Title: TD2, Threonine dehydratase 2 biosynthetic, chloroplastic, Solanum lycopersicum

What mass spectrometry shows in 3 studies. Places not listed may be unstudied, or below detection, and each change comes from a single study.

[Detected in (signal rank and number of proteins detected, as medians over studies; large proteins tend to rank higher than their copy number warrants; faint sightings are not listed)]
* stamen: #1 of 2100 (1 study)
* leaf: #190 of 2100 (1 study)
* xylem sap (Solanum lycopersicum with Fusarium oxysporum): #180 of 360 (1 study)
* xylem sap: #230 of 340 (1 study)

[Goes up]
* Fo47 plus Fusarium oxysporum f.sp. lycopersici co-inoculation vs mock [xylem sap of susceptible C32 tomato plants]: 6.1-fold (n=4)